Title: Proteins in the conditioned medium of untreated mouse 9091 pancreatic cancer cells (1 to 273 of 2733)

Culture supernatant from the mouse pancreatic ductal adenocarcinoma cell line 9091 was collected, concentrated and analysed by label-free proteomics. These are the untreated cells, the baseline for the drug treatments. Conditioned medium holds actively secreted proteins along with intracellular proteins released from cells that break open in culture.

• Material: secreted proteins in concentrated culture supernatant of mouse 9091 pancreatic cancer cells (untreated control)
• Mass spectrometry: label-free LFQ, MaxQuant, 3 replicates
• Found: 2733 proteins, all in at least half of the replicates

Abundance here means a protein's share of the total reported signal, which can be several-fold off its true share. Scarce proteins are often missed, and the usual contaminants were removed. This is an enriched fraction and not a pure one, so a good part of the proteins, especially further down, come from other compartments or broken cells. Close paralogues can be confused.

• Vim Vimentin [5.1%, usual location: cytoplasm and cytoskeleton]
• Spp1 Osteopontin [4.6%, usual location: secreted]
• Ctsb Cathepsin B [3%, usual location: lysosome and melanosome]
• Plec Plectin [2.3%, usual location: cytoplasm and cytoskeleton]
• Sparc SPARC [2.2%, usual location: secreted and extracellular space]
• Flnb Filamin-B [2%, usual location: cytoplasm and cell cortex]
• Psap Prosaposin [1.9%, usual location: secreted and lysosome]
• Ctsl Procathepsin L [1.8%, usual location: lysosome and apical cell membrane]
• Igfbp4 Insulin-like growth factor-binding protein 4 [1.6%, usual location: secreted]
• Flna Filamin-A [1.5%, usual location: cytoplasm and cell cortex]
• Nid1 Nidogen-1 [1.4%, usual location: secreted and extracellular space]
• Serpinf1 Pigment epithelium-derived factor [1.3%, usual location: secreted and melanosome]
• Lgals1 Galectin-1 [1.3%, usual location: secreted and extracellular space]
• Myh9 Myosin-9 [1.3%, usual location: cytoplasm and cytoskeleton]
• App Amyloid-beta precursor protein [1.1%, usual location: cell membrane and membrane]
• Eno1 Alpha-enolase [1.1%, usual location: cytoplasm and cell membrane]
• S100a4 Protein S100-A4 [1%, usual location: secreted and nucleus]
• Hspa8 Heat shock cognate 71 kDa protein [0.98%, usual location: cytoplasm and melanosome]
• Ppia Peptidyl-prolyl cis-trans isomerase A [0.96%, usual location: cytoplasm and secreted]
• Grn Progranulin [0.93%, usual location: secreted and lysosome]
• Pkm Pyruvate kinase PKM [0.91%, usual location: cytoplasm and nucleus]
• Calu Calumenin [0.88%, usual location: endoplasmic reticulum and Golgi]
• Ywhae 14-3-3 protein epsilon [0.87%, usual location: nucleus and cytoplasm]
• Npc2 NPC intracellular cholesterol transporter 2 [0.86%, usual location: secreted and endoplasmic reticulum]
• Msn Moesin [0.83%, usual location: cell membrane and cytoplasm]
• Lgals3bp Galectin-3-binding protein [0.8%, usual location: secreted and extracellular space]
• Ltbp1 Latent-transforming growth factor beta-binding protein 1 [0.74%, usual location: secreted and extracellular space]
• Pcolce Procollagen C-endopeptidase enhancer 1 [0.72%, usual location: secreted]
• Ahnak AHNAK nucleoprotein [0.71%]
• Ywhaz 14-3-3 protein zeta/delta [0.7%, usual location: cytoplasm and melanosome]
• Cpe Carboxypeptidase E [0.64%, usual location: cytoplasmic vesicle and secretory vesicle]
• Gsn Gelsolin [0.59%, usual location: cytoplasm and cytoskeleton]
• Aebp1 Adipocyte enhancer-binding protein 1 [0.58%, usual location: secreted and cytoplasm]
• Ldha L-lactate dehydrogenase A chain [0.58%, usual location: cytoplasm]
• B2m Beta-2-microglobulin [0.56%, usual location: secreted]
• Vcl Vinculin [0.51%, usual location: cell membrane and cell junction]
• Timp1 Metalloproteinase inhibitor 1 [0.5%, usual location: secreted]
• Ctsz Cathepsin Z [0.48%, usual location: lysosome]
• S100a6 Protein S100-A6 [0.46%, usual location: nucleus and cytoplasm]
• Hspg2 Basement membrane-specific heparan sulfate proteoglycan core protein [0.45%, usual location: secreted and extracellular space]
• Igfbp7 Insulin-like growth factor-binding protein 7 [0.45%]
• Ctsd Cathepsin D [0.44%, usual location: lysosome and melanosome]
• Tpi1 Triosephosphate isomerase [0.44%, usual location: cytoplasm]
• Scpep1 Retinoid-inducible serine carboxypeptidase [0.44%, usual location: secreted]
• Qsox1 Sulfhydryl oxidase 1 [0.43%, usual location: Golgi and secreted]
• Efemp1 EGF-containing fibulin-like extracellular matrix protein 1 [0.42%, usual location: secreted and extracellular space]
• Hsp90ab1 Heat shock protein HSP 90-beta [0.41%, usual location: cytoplasm and melanosome]
• Fstl1 Follistatin-related protein 1 [0.41%, usual location: secreted]
• Pdia3 Protein disulfide-isomerase A3 [0.38%, usual location: endoplasmic reticulum and melanosome]
• Actn1 Alpha-actinin-1 [0.38%, usual location: cytoplasm and cytoskeleton]
• Tpm4 Tropomyosin alpha-4 chain [0.38%, usual location: cytoplasm and cytoskeleton]
• Eef2 Elongation factor 2 [0.38%, usual location: cytoplasm and nucleus]
• Esm1 Endothelial cell-specific molecule 1 [0.36%, usual location: secreted]
• Sema7a Semaphorin-7A [0.35%, usual location: cell membrane]
• Asah1 Acid ceramidase [0.35%, usual location: lysosome and secreted]
• Pgk1 Phosphoglycerate kinase 1 [0.35%, usual location: cytoplasm and cytosol]
• Pfn1 Profilin-1 [0.34%, usual location: cytoplasm and cytoskeleton]
• Vcp Transitional endoplasmic reticulum ATPase [0.34%, usual location: cytoplasm and cytosol]
• Nme2 Nucleoside diphosphate kinase B [0.33%, usual location: cytoplasm and cell projection]
• Ctsa Lysosomal protective protein [0.32%, usual location: lysosome]
• Hspa5 Endoplasmic reticulum chaperone BiP [0.31%, usual location: endoplasmic reticulum and melanosome]
• Rps27a/Uba52/Ubb/… Ubiquitin-ribosomal protein eS31 fusion protein [0.3%, usual location: cytoplasm and nucleus]
• Pcsk9 Proprotein convertase subtilisin/kexin type 9 [0.3%, usual location: cytoplasm and secreted]
• Hexb Beta-hexosaminidase subunit beta [0.3%, usual location: lysosome and cytoplasmic vesicle]
• P4hb Protein disulfide-isomerase [0.29%, usual location: endoplasmic reticulum and melanosome]
• Eef1a1 Elongation factor 1-alpha 1 [0.29%, usual location: cytoplasm and nucleus]
• Lrp1 Prolow-density lipoprotein receptor-related protein 1 [0.28%, usual location: cell membrane and membrane]
• Cltc Clathrin heavy chain 1 [0.28%, usual location: cytoplasmic vesicle membrane and membrane]
• Prdx1 Peroxiredoxin-1 [0.28%, usual location: cytoplasm]
• Wdr1 WD repeat-containing protein 1 [0.27%, usual location: cytoplasm and cytoskeleton]
• Calm3/Calm2/Calm1 Calmodulin-3 [0.27%, usual location: cytoplasm and cytoskeleton]
• Ppib Peptidyl-prolyl cis-trans isomerase B [0.27%, usual location: endoplasmic reticulum and melanosome]
• Krt8 Keratin, type II cytoskeletal 8 [0.26%, usual location: cytoplasm and nucleus]
• Calr Calreticulin [0.26%, usual location: endoplasmic reticulum and cytoplasm]
• Cst3 Cystatin-C [0.26%, usual location: secreted]
• Gpi Glucose-6-phosphate isomerase [0.26%, usual location: cytoplasm and secreted]
• Pls3 Plastin-3 [0.25%, usual location: cytoplasm]
• Sptbn1 Spectrin beta chain, non-erythrocytic 1 [0.24%, usual location: cytoplasm and cytoskeleton]
• Cdh2 Cadherin-2 [0.24%, usual location: cell membrane and sarcolemma]
• Pgd 6-phosphogluconate dehydrogenase, decarboxylating [0.23%, usual location: cytoplasm]
• Gdi2 Rab GDP dissociation inhibitor beta [0.23%, usual location: cytoplasm and membrane]
• Vcam1 Vascular cell adhesion protein 1 [0.23%, usual location: cell membrane and secreted]
• Rpl11 Large ribosomal subunit protein uL5 [0.23%, usual location: nucleus and nucleolus]
• Fasn Fatty acid synthase [0.21%, usual location: cytoplasm and melanosome]
• Agrn Agrin [0.21%, usual location: synapse and cell membrane]
• Clstn1 Calsyntenin-1 [0.21%, usual location: postsynaptic cell membrane and endoplasmic reticulum]
• Bgn Biglycan [0.21%, usual location: secreted and extracellular space]
• Cfl1 Cofilin-1 [0.21%, usual location: nucleus and cytoplasm]
• Serpinb6 Serpin B6 [0.2%, usual location: cytoplasm]
• Gns N-acetylglucosamine-6-sulfatase [0.2%, usual location: lysosome]
• Htra1 Serine protease HTRA1 [0.2%, usual location: cell membrane and secreted]
• Timp2 Metalloproteinase inhibitor 2 [0.2%, usual location: secreted]
• S100a11 Protein S100-A11 [0.2%, usual location: cytoplasm and nucleus]
• Csf1 Macrophage colony-stimulating factor 1 [0.19%, usual location: cell membrane and secreted]
• Tagln2 Transgelin-2 [0.19%]
• Hexa Beta-hexosaminidase subunit alpha [0.18%, usual location: lysosome]
• Kpnb1 Importin subunit beta-1 [0.18%, usual location: cytoplasm and nucleus]
• Sdf4 45 kDa calcium-binding protein [0.18%, usual location: Golgi]
• Thbs2 Thrombospondin-2 [0.18%]
• Gsto1 Glutathione S-transferase omega-1 [0.17%, usual location: cytoplasm and cytosol]
• Col6a3 Collagen alpha-3(VI) chain [0.17%]
• Mif Macrophage migration inhibitory factor [0.17%, usual location: secreted and cytoplasm]
• Lama5 Laminin subunit alpha-5 [0.17%, usual location: secreted and extracellular space]
• Igfbp3 Insulin-like growth factor-binding protein 3 [0.17%, usual location: secreted]
• Arhgdia Rho GDP-dissociation inhibitor 1 [0.17%, usual location: cytoplasm]
• Plbd2 Putative phospholipase B-like 2 [0.16%, usual location: lysosome]
• Sod1 Superoxide dismutase [Cu-Zn] [0.16%, usual location: cytoplasm and nucleus]
• Iqgap1 Ras GTPase-activating-like protein IQGAP1 [0.16%, usual location: cell membrane and nucleus]
• Cd109 CD109 antigen [0.16%, usual location: cell membrane]
• Lamb1 Laminin subunit beta-1 [0.16%, usual location: secreted and extracellular space]
• Cap1 Adenylyl cyclase-associated protein 1 [0.16%, usual location: cell membrane]
• Cst6 Cystatin E/M [0.16%]
• Pgam1 Phosphoglycerate mutase 1 [0.16%]
• Krt19 Keratin, type I cytoskeletal 19 [0.15%]
• Cd44 CD44 antigen [0.15%, usual location: cell membrane and cell projection]
• Rnh1 Ribonuclease inhibitor [0.15%, usual location: cytoplasm and nucleus]
• Axl Tyrosine-protein kinase receptor UFO [0.15%, usual location: cell membrane]
• Tln1 Talin-1 [0.15%, usual location: cell projection and ruffle membrane]
• Eno3 Beta-enolase [0.15%, usual location: cytoplasm]
• Ncl Nucleolin [0.15%, usual location: nucleus and nucleolus]
• Txn Thioredoxin [0.14%, usual location: nucleus and cytoplasm]
• Pebp1 Phosphatidylethanolamine-binding protein 1 [0.14%, usual location: cytoplasm]
• Grem1 Gremlin-1 [0.14%, usual location: secreted]
• Hsp90b1 Endoplasmin [0.13%, usual location: endoplasmic reticulum and sarcoplasmic reticulum lumen]
• Msln Mesothelin [0.13%, usual location: cell membrane and Golgi]
• Hsp90aa1 Heat shock protein HSP 90-alpha [0.13%, usual location: nucleus and cytoplasm]
• Ywhag 14-3-3 protein gamma [0.13%, usual location: cytoplasm and cytosol]
• Hspa4 Heat shock 70 kDa protein 4 [0.13%, usual location: cytoplasm]
• Nes Nestin [0.13%]
• Naglu Alpha-N-acetylglucosaminidase [0.13%]
• Tubb4b/Tubb4a Tubulin beta-4B chain [0.13%, usual location: cytoplasm and cytoskeleton]
• Fdps Farnesyl pyrophosphate synthase [0.13%, usual location: cytoplasm]
• Mxra8 Matrix remodeling-associated protein 8 [0.13%, usual location: cell membrane and cell junction]
• Sema3a Semaphorin-3A [0.13%, usual location: secreted]
• Rpl10a Large ribosomal subunit protein uL1 [0.12%, usual location: cytoplasm]
• Psat1 Phosphoserine aminotransferase [0.12%]
• Mdh2 Malate dehydrogenase, mitochondrial [0.12%, usual location: mitochondrion]
• Tgfbi Transforming growth factor-beta-induced protein ig-h3 [0.12%, usual location: secreted and extracellular space]
• Ggh Gamma-glutamyl hydrolase [0.12%, usual location: secreted and extracellular space]
• Lamc1 Laminin subunit gamma-1 [0.12%, usual location: secreted and extracellular space]
• Myl12a Myosin, light chain 12A, regulatory, non-sarcomeric [0.12%]
• Lgmn Legumain [0.12%, usual location: lysosome]
• Ezr Ezrin [0.12%, usual location: apical cell membrane and cell projection]
• H2-Q4 Histocompatibility 2, Q region locus 4 [0.12%]
• Lgals3 Galectin-3 [0.11%, usual location: cytoplasm and nucleus]
• Pla2g7 Platelet-activating factor acetylhydrolase [0.11%, usual location: secreted and extracellular space]
• Tkt Transketolase [0.11%]
• Ganab Neutral alpha-glucosidase AB [0.11%, usual location: endoplasmic reticulum and Golgi]
• Krt18 Keratin, type I cytoskeletal 18 [0.11%, usual location: nucleus and cytoplasm]
• Tpt1 Translationally-controlled tumor protein [0.11%, usual location: cytoplasm]
• Abhd14b Putative protein-lysine deacylase ABHD14B [0.11%, usual location: cytoplasm and nucleus]
• Dpysl3 Dihydropyrimidinase-related protein 3 [0.11%, usual location: cytoplasm and cell projection]
• Ywhaq 14-3-3 protein theta [0.11%, usual location: cytoplasm]
• Aga N(4)-(beta-N-acetylglucosaminyl)-L-asparaginase [0.1%, usual location: lysosome]
• Actbl2 Beta-actin-like protein 2 [0.1%, usual location: cytoplasm and cytoskeleton]
• Gpc1 Glypican-1 [0.1%, usual location: cell membrane and endosome]
• Rnaset2b/Rnaset2a Ribonuclease T2-B [0.1%, usual location: secreted and lysosome]
• Nrp2 Neuropilin-2 [0.1%, usual location: membrane]
• Clic1 Chloride intracellular channel protein 1 [0.1%, usual location: nucleus and cytoplasm]
• Npm1 Nucleophosmin [0.1%, usual location: nucleus and nucleolus]
• Prdx6 Peroxiredoxin-6 [0.1%, usual location: cytoplasm and lysosome]
• Dpysl2 Dihydropyrimidinase-related protein 2 [0.1%, usual location: cytoplasm and cytosol]
• Gapdh Glyceraldehyde-3-phosphate dehydrogenase [0.099%, usual location: cytoplasm and cytosol]
• Dag1 Dystroglycan 1 [0.099%, usual location: secreted and extracellular space]
• Vat1 Synaptic vesicle membrane protein VAT-1 homolog [0.098%, usual location: cytoplasm and mitochondrion]
• Lmna Prelamin-A/C [0.098%, usual location: nucleus and nucleoplasm]
• Tpp1 Tripeptidyl-peptidase 1 [0.097%, usual location: lysosome and melanosome]
• Clic4 Chloride intracellular channel protein 4 [0.097%, usual location: cytoplasm and cytoskeleton]
• Try10 trypsin [0.096%]
• Tinagl1 Tubulointerstitial nephritis antigen-like [0.096%, usual location: secreted]
• Megf10 Multiple epidermal growth factor-like domains protein 10 [0.095%, usual location: cell membrane and cell projection]
• Cdh13 Cadherin-13 [0.092%, usual location: cell membrane and cytoplasm]
• Prdx4 Peroxiredoxin-4 [0.092%, usual location: cytoplasm and endoplasmic reticulum]
• Itm2b Integral membrane protein 2B [0.092%, usual location: Golgi and cell membrane]
• Oaf Out at first protein homolog [0.091%]
• Nptx1 Neuronal pentraxin-1 [0.091%, usual location: secreted and cytoplasmic vesicle]
• Vasn Vasorin [0.091%, usual location: membrane]
• Rnase4 Ribonuclease 4 [0.09%, usual location: secreted]
• Man2b1 Lysosomal alpha-mannosidase [0.088%, usual location: lysosome]
• Sema5a Semaphorin-5A [0.088%, usual location: membrane]
• Flnc Filamin-C [0.086%, usual location: cytoplasm and membrane]
• Eif5a Eukaryotic translation initiation factor 5A-1 [0.084%, usual location: cytoplasm and nucleus]
• Rtn4 Reticulon-4 [0.081%, usual location: endoplasmic reticulum and cell membrane]
• Ifi30 Gamma-interferon-inducible lysosomal thiol reductase [0.081%, usual location: secreted and lysosome]
• Pxdn Peroxidasin homolog [0.078%, usual location: secreted and extracellular space]
• Rack1 Small ribosomal subunit protein RACK1 [0.078%, usual location: cell membrane and cytoplasm]
• Anxa1 Annexin A1 [0.078%, usual location: nucleus and cytoplasm]
• Mrc2 C-type mannose receptor 2 [0.078%, usual location: membrane]
• H2-D1 H-2 class I histocompatibility antigen, D-B alpha chain [0.078%, usual location: membrane]
• Rgs10 Regulator of G-protein signaling 10 [0.077%, usual location: cytoplasm and cytosol]
• Fbn1 Fibrillin-1 [0.075%, usual location: secreted and extracellular space]
• Acly ATP-citrate synthase [0.075%, usual location: cytoplasm and cytosol]
• Anxa2 Annexin A2 [0.074%, usual location: secreted and extracellular space]
• Ppp2r1a Serine/threonine-protein phosphatase 2A 65 kDa regulatory subunit A alpha isoform [0.073%, usual location: cytoplasm and nucleus]
• Atp6ap1 V-type proton ATPase subunit S1 [0.073%, usual location: endoplasmic reticulum and cytoplasmic vesicle]
• Hspa13 Heat shock 70 kDa protein 13 [0.073%, usual location: microsome and endoplasmic reticulum]
• Idh1 Isocitrate dehydrogenase [NADP] cytoplasmic [0.072%, usual location: cytoplasm and cytosol]
• Rps3 Small ribosomal subunit protein uS3 [0.072%, usual location: cytoplasm and nucleus]
• Unc5b Netrin receptor UNC5B [0.071%, usual location: cell membrane and membrane raft]
• Ftl1 Ferritin light chain 1 [0.071%, usual location: cytoplasm and cytoplasmic vesicle]
• Cstb Cystatin-B [0.071%, usual location: cytoplasm]
• Hnrnpa2b1 Heterogeneous nuclear ribonucleoproteins A2/B1 [0.071%, usual location: nucleus and nucleoplasm]
• Capg Macrophage-capping protein [0.071%, usual location: nucleus and cytoplasm]
• Mdh1 Malate dehydrogenase, cytoplasmic [0.07%, usual location: cytoplasm and cytosol]
• Erp44 Endoplasmic reticulum resident protein 44 [0.07%, usual location: endoplasmic reticulum]
• Glb1 Beta-galactosidase [0.07%, usual location: lysosome]
• Map4 Microtubule-associated protein 4 [0.067%, usual location: cytoplasm and cytoskeleton]
• Epdr1 Mammalian ependymin-related protein 1 [0.067%, usual location: lysosome and secreted]
• Ahnak2 AHNAK nucleoprotein 2 [0.066%]
• Creg1 Protein CREG1 [0.066%, usual location: secreted]
• Ybx1 Y-box-binding protein 1 [0.066%, usual location: cytoplasm and nucleus]
• Uba1 Ubiquitin-like modifier-activating enzyme 1 [0.065%, usual location: cytoplasm and mitochondrion]
• Ywhah 14-3-3 protein eta [0.064%, usual location: cytoplasm]
• Hmga1 High mobility group protein HMG-I/HMG-Y [0.064%, usual location: nucleus and chromosome]
• Ppic Peptidyl-prolyl cis-trans isomerase C [0.064%, usual location: cytoplasm]
• Mfge8 Lactadherin [0.063%, usual location: membrane and secreted]
• Got1 Aspartate aminotransferase, cytoplasmic [0.061%, usual location: cytoplasm]
• Ctsc Dipeptidyl peptidase 1 [0.061%, usual location: lysosome]
• Manba Beta-mannosidase [0.061%, usual location: lysosome]
• Ahcy Adenosylhomocysteinase [0.061%, usual location: cytoplasm and melanosome]
• Rpsa Small ribosomal subunit protein uS2 [0.06%, usual location: cell membrane and cytoplasm]
• Lamp2 Lysosome-associated membrane glycoprotein 2 [0.059%, usual location: lysosome and endosome membrane]
• Fat1 FAT atypical cadherin 1 [0.059%]
• Epb41l2 Band 4.1-like protein 2 [0.058%, usual location: cytoplasm and cytoskeleton]
• Arsb Arylsulfatase B [0.058%, usual location: lysosome and cell surface]
• Gusb Beta-glucuronidase [0.058%, usual location: lysosome and endoplasmic reticulum]
• Rps3a Small ribosomal subunit protein eS1 [0.058%, usual location: cytoplasm and nucleus]
• Adss2 Adenylosuccinate synthetase isozyme 2 [0.057%, usual location: cytoplasm and mitochondrion]
• Rdx Radixin [0.057%, usual location: cell membrane and cytoplasm]
• Tnfrsf12a Tumor necrosis factor receptor superfamily member 12A [0.057%, usual location: membrane]
• Galns N-acetylgalactosamine-6-sulfatase [0.057%, usual location: lysosome]
• Sema4b Semaphorin-4B [0.056%, usual location: membrane]
• Txndc5 Thioredoxin domain-containing protein 5 [0.056%, usual location: endoplasmic reticulum]
• Pltp Phospholipid transfer protein [0.056%, usual location: secreted and nucleus]
• Anxa5 Annexin A5 [0.056%]
• Ccn2 CCN family member 2 [0.056%, usual location: secreted and extracellular space]
• Mtap S-methyl-5'-thioadenosine phosphorylase [0.055%, usual location: cytoplasm and nucleus]
• Lasp1 LIM and SH3 domain protein 1 [0.055%, usual location: cytoplasm and cell cortex]
• Golm1 Golgi membrane protein 1 [0.055%, usual location: Golgi]
• Serbp1 SERPINE1 mRNA-binding protein 1 [0.055%, usual location: cytoplasm and nucleus]
• Serpinh1 Serpin H1 [0.055%, usual location: endoplasmic reticulum]
• Ctbs Di-N-acetylchitobiase [0.055%, usual location: lysosome]
• Psma5 Proteasome subunit alpha type-5 [0.055%, usual location: cytoplasm and nucleus]
• Rps12 Small ribosomal subunit protein eS12 [0.055%, usual location: nucleus and nucleolus]
• Rps2 Small ribosomal subunit protein uS5 [0.055%, usual location: cytoplasm and nucleus]
• Prdx2 Peroxiredoxin-2 [0.054%, usual location: cytoplasm]
• Prep Prolyl endopeptidase [0.054%, usual location: cytoplasm]
• Efemp2 EGF-containing fibulin-like extracellular matrix protein 2 [0.053%, usual location: secreted and extracellular space]
• Rpl12 Large ribosomal subunit protein uL11 [0.053%, usual location: cytoplasm]
• Nrcam Neuronal cell adhesion molecule [0.053%, usual location: cell membrane and cell projection]
• Psma1 Proteasome subunit alpha type-1 [0.052%, usual location: cytoplasm and nucleus]
• Dbi Acyl-CoA-binding protein [0.052%, usual location: endoplasmic reticulum and Golgi]
• Col1a2 Collagen alpha-2(I) chain [0.052%, usual location: secreted and extracellular space]
• Avil Advillin [0.052%, usual location: cytoplasm and cytoskeleton]
• Pdia4 Protein disulfide-isomerase A4 [0.052%, usual location: endoplasmic reticulum and melanosome]
• Gsr Glutathione reductase, mitochondrial [0.052%, usual location: mitochondrion and cytoplasm]
• H2-K1 H-2 class I histocompatibility antigen, K-B alpha chain [0.051%, usual location: membrane]
• Akr1a1 Aldo-keto reductase family 1 member A1 [0.051%, usual location: cytoplasm and cytosol]
• Psma6 Proteasome subunit alpha type-6 [0.051%, usual location: cytoplasm and nucleus]
• Atic Bifunctional purine biosynthesis protein ATIC [0.049%, usual location: cytoplasm and cytosol]
• Ywhab 14-3-3 protein beta/alpha [0.049%, usual location: cytoplasm and melanosome]
• Sh3bgrl3 SH3 domain-binding glutamic acid-rich-like protein 3 [0.049%, usual location: cytoplasm and cytosol]
• Rps9 Small ribosomal subunit protein uS4 [0.049%, usual location: cytoplasm and nucleus]
• Rpl5 Large ribosomal subunit protein uL18 [0.049%, usual location: cytoplasm and nucleus]
• Set Protein SET [0.049%, usual location: cytoplasm and cytosol]
• Uap1l1 UDP-N-acetylhexosamine pyrophosphorylase-like protein 1 [0.048%]
• Cavin1 Caveolae-associated protein 1 [0.048%, usual location: membrane and caveola]
• Cct2 T-complex protein 1 subunit beta [0.047%, usual location: cytoplasm]
• Map1b Microtubule-associated protein 1B [0.047%, usual location: cytoplasm and cytoskeleton]
• Psma7 Proteasome subunit alpha type-7 [0.047%, usual location: cytoplasm and nucleus]
• Ddb1 DNA damage-binding protein 1 [0.047%, usual location: cytoplasm and nucleus]
• S100a10 Protein S100-A10 [0.047%]
• Masp1 Mannan-binding lectin serine protease 1 [0.047%, usual location: secreted]

Classically secreted proteins such as osteopontin, SPARC, IGFBP4, prosaposin and several cathepsins rank high. They sit next to abundant cytoskeletal proteins (vimentin, plectin, filamins), which most likely come from lysed or shed cell material and not from secretion. Vimentin at the top fits a mesenchymal-type tumour cell.